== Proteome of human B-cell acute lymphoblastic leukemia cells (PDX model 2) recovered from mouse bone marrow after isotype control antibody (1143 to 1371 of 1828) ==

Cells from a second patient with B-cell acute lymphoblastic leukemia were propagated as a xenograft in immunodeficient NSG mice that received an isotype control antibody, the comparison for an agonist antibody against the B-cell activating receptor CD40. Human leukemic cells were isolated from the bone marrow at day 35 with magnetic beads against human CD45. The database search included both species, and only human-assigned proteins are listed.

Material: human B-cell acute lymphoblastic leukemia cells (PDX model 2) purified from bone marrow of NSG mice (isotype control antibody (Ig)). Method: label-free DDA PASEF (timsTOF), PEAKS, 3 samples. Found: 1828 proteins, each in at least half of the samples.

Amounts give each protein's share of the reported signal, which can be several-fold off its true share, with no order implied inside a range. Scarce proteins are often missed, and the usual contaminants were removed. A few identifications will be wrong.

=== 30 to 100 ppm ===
• Angio-associated migratory cell protein (AAMP)
• ATP-binding cassette sub-family F member 3 (ABCF3)
• Short/branched chain specific acyl-CoA dehydrogenase, mitochondrial (ACADSB)
• Acyl-CoA-binding domain-containing protein 7 (ACBD7)
• Fatty acid CoA ligase Acsl3 (ACSL3)
• ADP-dependent glucokinase (ADPGK)
• Acylglycerol kinase, mitochondrial (AGK)
• 1-acyl-sn-glycerol-3-phosphate acyltransferase epsilon (AGPAT5)
• RNA demethylase ALKBH5 (ALKBH5)
• Arachidonate 5-lipoxygenase-activating protein (ALOX5AP)
• AP-1 complex subunit beta-1 (AP1B1)
• AP-2 complex subunit alpha-1 (AP2A1)
• AP-2 complex subunit alpha-2 (AP2A2)
• AP-2 complex subunit sigma (AP2S1)
• DNA dC->dU-editing enzyme APOBEC-3C (APOBEC3C)
• ADP-ribosylation factor GTPase-activating protein 1 (ARFGAP1)
• Rho GTPase-activating protein 1 (ARHGAP1)
• Rho GTPase-activating protein 4 (ARHGAP4)
• Rho GTPase-activating protein 45 (ARHGAP45)
• ADP-ribosylation factor-like protein 8A (ARL8A)
• Armadillo repeat-containing protein 6 (ARMC6)
• Actin-related protein 2/3 complex subunit 3 (ARPC3)
• Set1/Ash2 histone methyltransferase complex subunit ASH2 (ASH2L)
• Copper transport protein ATOX1 (ATOX1)
• Endoplasmic reticulum transmembrane helix translocase (ATP13A1)
• ATP synthase F(1) complex subunit delta, mitochondrial (ATP5F1D)
• V-type proton ATPase subunit B, brain isoform (ATP6V1B2)
• Bromodomain adjacent to zinc finger domain protein 1A (BAZ1A)
• B-cell receptor-associated protein 31 (BCAP31)
• BET1 homolog (BET1)
• BH3-interacting domain death agonist (BID)
• Bromodomain-containing protein 4 (BRD4)
• BRO1 domain-containing protein BROX (BROX)
• 18S rRNA (guanine-N(7))-methyltransferase (BUD23)
• F-actin-capping protein subunit alpha-2 (CAPZA2)
• Caspase-2 (CASP2)
• G2/mitotic-specific cyclin-B1 (CCNB1)
• Cilia- and flagella-associated protein 20 (CFAP20)
• CGG triplet repeat-binding protein 1 (CGGBP1)
• Protein Churchill (CHURC1)
• Cytoskeleton-associated protein 4 (CKAP4)
• Polyribonucleotide 5'-hydroxyl-kinase Clp1 (CLP1)
• ATP-dependent Clp protease proteolytic subunit, mitochondrial (CLPP)
• UMP-CMP kinase (CMPK1)
• Cytochrome c oxidase assembly factor 6 homolog (COA6)
• Coronin-1C (CORO1C)
• Ceramide-1-phosphate transfer protein (CPTP)
• Cytoplasmic FMR1-interacting protein 1 (CYFIP1)
• Acyl-CoA-binding protein (DBI)
• Probable ATP-dependent RNA helicase DDX20 (DDX20)
• Probable ATP-dependent RNA helicase DDX27 (DDX27)
• Dihydrofolate reductase 2, mitochondrial (DHFR2)
• Pre-mRNA-splicing factor ATP-dependent RNA helicase PRP16 (DHX38)
• Diablo IAP-binding mitochondrial protein (DIABLO)
• Early endosome antigen 1 (EEA1)
• Elongation factor 1-alpha 2 (EEF1A2)
• Translation initiation factor eIF2B subunit beta (EIF2B2)
• Exosome complex component MTR3 (EXOSC6)
• Exosome complex component RRP43 (EXOSC8)
• Protein FAM162A (FAM162A)
• Protein FAM98A (FAM98A)
• FAST kinase domain-containing protein 2, mitochondrial (FASTKD2)
• Protein flightless-1 homolog (FLII)
• Formin-like protein 1 (FMNL1)
• FAD-dependent oxidoreductase domain-containing protein 1 (FOXRED1)
• Folylpolyglutamate synthase, mitochondrial (FPGS)
• GRB2-associated-binding protein 1 (GAB1)
• Glutamate--cysteine ligase regulatory subunit (GCLM)
• Elongation factor G, mitochondrial (GFM1)
• GDP-L-fucose synthase (GFUS)
• ARF GTPase-activating protein GIT1 (GIT1)
• ARF GTPase-activating protein GIT2 (GIT2)
• Mannose-1-phosphate guanylyltransferase catalytic subunit beta (GMPPB)
• Guanine nucleotide-binding protein G(i) subunit alpha-3 (GNAI3)
• Progranulin (GRN)
• General transcription factor 3C polypeptide 4 (GTF3C4)
• Histone H3-7 (H3-7)
• Heat shock protein beta-1 (HSPB1)
• Intraflagellar transport protein 25 homolog (IFT25)
• Immunoglobulin-binding protein 1 (IGBP1)
• Inositol monophosphatase 1 (IMPA1)
• Inosine-5'-monophosphate dehydrogenase 1 (IMPDH1)
• Isovaleryl-CoA dehydrogenase, mitochondrial (IVD)
• Uncharacterized protein KIAA1143 (KIAA1143)
• Kinesin-like protein KIFC1 (KIFC1)
• Lysosome-associated membrane glycoprotein 1 (LAMP1)
• La-related protein 7 (LARP7)
• Prelamin-A/C (LMNA)
• U6 snRNA-associated Sm-like protein LSm6 (LSM6)
• Acyl-protein thioesterase 2 (LYPLA2)
• Lysosomal alpha-mannosidase (MAN2B1)
• Myc-associated zinc finger protein (MAZ)
• Methyl-CpG-binding domain protein 2 (MBD2)
• Protein MEMO1 (MEMO1)
• 7SK snRNA methylphosphate capping enzyme (MEPCE)
• LRP chaperone MESD (MESD)
• MAX gene-associated protein (MGA)
• Proliferation marker protein Ki-67 (MKI67)
• Methylmalonyl-CoA mutase, mitochondrial (MMUT)
• Mannose-P-dolichol utilization defect 1 protein (MPDU1)
• Large ribosomal subunit protein uL13m (MRPL13)
• Large ribosomal subunit protein uL15m (MRPL15)
• Large ribosomal subunit protein bL17m (MRPL17)
• Large ribosomal subunit protein uL23m (MRPL23)
• Large ribosomal subunit protein bL27m (MRPL27)
• Large ribosomal subunit protein mL40 (MRPL40)
• Large ribosomal subunit protein mL48 (MRPL48)
• Large ribosomal subunit protein mL49 (MRPL49)
• Large ribosomal subunit protein mL50 (MRPL50)
• Large ribosomal subunit protein bL9m (MRPL9)
• Small ribosomal subunit protein mS40 (MRPS18B)
• Small ribosomal subunit protein uS2m (MRPS2)
• Small ribosomal subunit protein mS35 (MRPS35)
• ATP synthase F(0) complex subunit 8 (MT-ATP8)
• NAD kinase 2, mitochondrial (NADK2)
• Neutrophil cytosol factor 1 (NCF1)
• NADH dehydrogenase [ubiquinone] 1 alpha subcomplex subunit 10, mitochondrial (NDUFA10)
• NADH dehydrogenase [ubiquinone] 1 alpha subcomplex subunit 13 (NDUFA13)
• NADH dehydrogenase [ubiquinone] 1 alpha subcomplex subunit 2 (NDUFA2)
• Cytochrome c oxidase subunit NDUFA4 (NDUFA4)
• NADH dehydrogenase [ubiquinone] 1 alpha subcomplex subunit 5 (NDUFA5)
• NADH dehydrogenase [ubiquinone] 1 beta subcomplex subunit 6 (NDUFB6)
• NADH dehydrogenase [ubiquinone] iron-sulfur protein 7, mitochondrial (NDUFS7)
• NADH dehydrogenase [ubiquinone] iron-sulfur protein 8, mitochondrial (NDUFS8)
• Deaminated glutathione amidase (NIT1)
• BOS complex subunit NOMO2 (NOMO2)
• Nitric oxide synthase-interacting protein (NOSIP)
• 5'-nucleotidase domain-containing protein 1 (NT5DC1)
• Endonuclease III-like protein 1 (NTHL1)
• NEDD8 ultimate buster 1 (NUB1)
• Cytosolic Fe-S cluster assembly factor NUBP1 (NUBP1)
• Oxidized purine nucleoside triphosphate hydrolase (NUDT1)
• FMR1-interacting protein NUFIP2 (NUFIP2)
• Nucleoporin Nup37 (NUP37)
• Nuclear pore glycoprotein p62 (NUP62)
• Nuclear pore complex protein Nup85 (NUP85)
• Nuclear pore complex protein Nup88 (NUP88)
• Nucleoredoxin (NXN)
• 2'-5'-oligoadenylate synthase 2 (OAS2)
• Protein O-GlcNAcase (OGA)
• Deubiquitinase OTUD6B (OTUD6B)
• Mitochondrial inner membrane protein OXA1L (OXA1L)
• Phosphoenolpyruvate carboxykinase [GTP], mitochondrial (PCK2)
• Peroxisomal membrane protein 11B (PEX11B)
• Glycerol-3-phosphate phosphatase (PGP)
• Phytanoyl-CoA dioxygenase, peroxisomal (PHYH)
• PIH1 domain-containing protein 1 (PIH1D1)
• Phospholipase A-2-activating protein (PLAA)
• DNA polymerase delta subunit 3 (POLD3)
• Inorganic pyrophosphatase 2, mitochondrial (PPA2)
• Periphilin-1 (PPHLN1)
• Serine/threonine-protein phosphatase 6 regulatory subunit 3 (PPP6R3)
• Protein PRRC1 (PRRC1)
• 26S proteasome non-ATPase regulatory subunit 5 (PSMD5)
• Proteasome inhibitor PI31 subunit (PSMF1)
• Pseudouridylate synthase 1 homolog (PUS1)
• Pyrroline-5-carboxylate reductase 2 (PYCR2)
• Rab GTPase-binding effector protein 1 (RABEP1)
• Retinoblastoma-associated protein (RB1)
• RNA-binding protein 15 (RBM15)
• REST corepressor 1 (RCOR1)
• Retinol dehydrogenase 11 (RDH11)
• Chaperone Ric-8A (RIC8A)
• Serine/threonine-protein kinase RIO2 (RIOK2)
• Ribonuclease H2 subunit B (RNASEH2B)
• E3 ubiquitin-protein ligase RNF113A (RNF113A)
• Large ribosomal subunit protein eL37 (RPL37)
• Small ribosomal subunit protein eS4, Y isoform 1 (RPS4Y1)
• Protein S100-A4 (S100A4)
• Phosphatidylinositol-3-phosphatase SAC1 (SACM1L)
• Sorting and assembly machinery component 50 homolog (SAMM50)
• Serine--tRNA ligase, mitochondrial (SARS2)
• Protein SCAF11 (SCAF11)
• Sterol carrier protein 2 (SCP2)
• Protein transport protein Sec23A (SEC23A)
• Protein transport protein Sec23B (SEC23B)
• Protein sel-1 homolog 1 (SEL1L)
• Splicing factor 3B subunit 4 (SF3B4)
• Superkiller complex protein 3 (SKIC3)
• Monocarboxylate transporter 1 (SLC16A1)
• ADP/ATP translocase 2 (SLC25A5)
• Choline transporter-like protein 2 (SLC44A2)
• High affinity cationic amino acid transporter 1 (SLC7A1)
• U2 small nuclear ribonucleoprotein B'' (SNRPB2)
• Serine palmitoyltransferase 1 (SPTLC1)
• Signal recognition particle 19 kDa protein (SRP19)
• Translocon-associated protein subunit alpha (SSR1)
• Translocon-associated protein subunit gamma (SSR3)
• Cohesin subunit SA-2 (STAG2)
• Signal transducer and activator of transcription 5B (STAT5B)
• Serine/threonine-protein kinase 38 (STK38)
• Dolichyl-diphosphooligosaccharide--protein glycosyltransferase subunit STT3A (STT3A)
• Succinate--CoA ligase [ADP/GDP-forming] subunit alpha, mitochondrial (SUCLG1)
• Synaptophysin-like protein 1 (SYPL1)
• Transforming acidic coiled-coil-containing protein 3 (TACC3)
• Antigen peptide transporter 1 (TAP1)
• Threonine--tRNA ligase 2, cytoplasmic (TARS3)
• Carabin (TBC1D10C)
• Transcription factor E2-alpha (TCF3)
• Treacle protein (TCOF1)
• Tyrosyl-DNA phosphodiesterase 1 (TDP1)
• Transcription factor AP-4 (TFAP4)
• Cytotoxic granule associated RNA binding protein TIA1 (TIA1)
• Transmembrane emp24 domain-containing protein 7 (TMED7)
• Protein TMED8 (TMED8)
• Transmembrane protein 205 (TMEM205)
• Thioredoxin-related transmembrane protein 4 (TMX4)
• TPT1-like protein (TPT1L)
• E3 ubiquitin-protein ligase TRIM22 (TRIM22)
• Pachytene checkpoint protein 2 homolog (TRIP13)
• Tetratricopeptide repeat protein 4 (TTC4)
• Tetratricopeptide repeat protein 9C (TTC9C)
• Ubiquitin-conjugating enzyme E2 L3 (UBE2L3)
• E3 ubiquitin-protein ligase UHRF2 (UHRF2)
• BRCA1-A complex subunit RAP80 (UIMC1)
• Protein unc-119 homolog B (UNC119B)
• Uroporphyrinogen decarboxylase (UROD)
• Proto-oncogene vav (VAV1)
• Vinculin (VCL)
• Intermembrane lipid transfer protein VPS13C (VPS13C)
• Vacuolar protein sorting-associated protein 16 homolog (VPS16)
• WD repeat-containing protein 36 (WDR36)
• WD repeat domain phosphoinositide-interacting protein 2 (WIPI2)
• DNA repair protein XRCC4 (XRCC4)
• Zinc finger CCHC domain-containing protein 3 (ZCCHC3)
• CAAX prenyl protease 1 homolog (ZMPSTE24)
• Zinc finger protein 22 (ZNF22)
• Zinc finger protein 428 (ZNF428)
• Cytoplasmic 60S subunit biogenesis factor ZNF622 (ZNF622)